# Lipids in portal vein plasma of high-fat-fed male 129S1 mice

Portal vein plasma, carrying blood from the gut to the liver, was taken from male 129S1 mice after 12 weeks on a 60% fat diet and a short fast. Lipids were measured by C8 reversed-phase LC-MS in positive mode. The 129 strains resist the obesity and insulin resistance that this diet causes in C57BL/6J mice.

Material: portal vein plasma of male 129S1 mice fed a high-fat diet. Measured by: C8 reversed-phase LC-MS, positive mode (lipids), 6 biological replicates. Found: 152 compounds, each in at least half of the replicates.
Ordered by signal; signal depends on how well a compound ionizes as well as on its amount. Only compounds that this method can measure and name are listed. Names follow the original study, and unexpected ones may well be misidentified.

• CE 18:2
• PC 40:6
• CE 20:4
• PC 34:2
• PC 36:2
• PC 36:4
• PC 38:6
• PC 38:4
• PC 34:1
• PC 36:3
• PC P-36:3 or PC O-36:4
• PC 36:1
• LPC 16:0
• TG 52:3
• LPC 18:0
• TG 52:2
• TG 54:4
• CE 18:1
• TG 54:3
• PC 38:3
• CE 22:6
• SM 18:1;O2/16:0
• SM 18:1;O2/22:0
• TG 56:8
• TG 56:7
• TG 56:6
• PC 32:0
• TG 54:2
• CE 20:3
• PE 38:2
• TG 50:1
• TG 50:2
• SM 18:1;O2/24:1
• TG 54:6
• TG 52:5
• PC 38:2
• TG 52:4
• CE 18:3
• CE 16:0
• LPC 18:1
• TG 56:4
• TG 50:3
• PC 34:3
• PC 34:0
• TG 52:1
• TG 56:3
• TG 56:5
• PC P-38:5 or PC O-38:6
• TG 54:7
• PC O-36:5 or PC P-36:4
• SM 18:1;O2/20:0
• PC P-34:1 or PC O-34:2
• SM 18:1;O2/16:1
• TG 54:5
• SM 18:1;O2/18:0
• CE 16:1
• SM 18:1;O2/24:0
• TG 54:1
• PC 32:1
• TG 56:2
• TG 50:4
• PE P-36:1 or PE O-36:2
• PE 38:6
• Cholesterol
• PI 38:4
• LPE 20:0
• PC P-40:6 or PC O-40:7
• TG 50:0
• PE P-38:6 or PE O-38:7
• PC P-36:1 or PC O-36:2
• TG 48:2
• TG 53:3
• PC 36:0
• PC P-34:2 or PC O-34:3
• LPC 20:4
• CE 18:0
• TG 52:0
• TG 53:2
• TG 48:0
• PE P-40:6 or PE O-40:7
• PE P-36:4 or PE O-36:5
• PC P-36:2 or PC O-36:3
• TG 51:2
• PS 38:6
• DG 36:3
• TG 48:1
• LPC 20:0
• DG 36:2
• PE 36:2
• SM 18:1;O2/14:0
• TG 48:3
• TG 52:6
• TG 56:1
• TG 55:3
• TG 51:1
• PC 32:2
• LPE 22:0
• PC P-36:0 or PC O-36:1
• DG 34:1
• PE 36:4
• DG 38:4
• PE 36:3
• Cer 18:1;O2/22:0
• LPC 20:1
• TG 46:1
• TG 46:2
• DG 38:5
• PC 30:0
• PE 38:5
• TG 48:4
• MG 18:0
• LPE 18:0
• TG 46:0
• DG 36:4
• TG 49:2
• DG 34:2
• TG 55:2
• PE P-36:2 or PE O-36:3
• DG 36:0
• PC 34:4
• TG 51:0
• LPE 16:0
• Cer 18:1;O2/24:0
• DG 36:1
• PE 36:0
• TG 49:1
• DG 34:0
• Cer 18:1;O2/24:1
• PE 36:1
• TG 49:0
• PE 34:0
• TG 49:3
• Coenzyme Q9
• TG 44:1
• PE P-34:1 or PE O-34:2
• TG 46:3
• TG 44:0
• LPE 18:1
• DG 32:0
• LPC 14:0
• TG 44:2
• LPC O-16:1
• LPE 22:6
• PS 34:0
• LPE 20:4
• Cer 18:1;O2/16:0
• TG 47:2
• N-Palmitoyl ethanolamine
• DG 34:3
• TG 45:0
• LPC O-18:1 or LPC P-18:0
• DG 32:1

The most intense signals come from cholesteryl esters (CE 18:2, CE 20:4) and phosphatidylcholines (PC 40:6, PC 34:2, PC 36:2), with further phosphatidylcholines and LPC 16:0 ahead of triglycerides such as TG 52:3 and TG 52:2. Ion intensities are not comparable as amounts between lipid classes.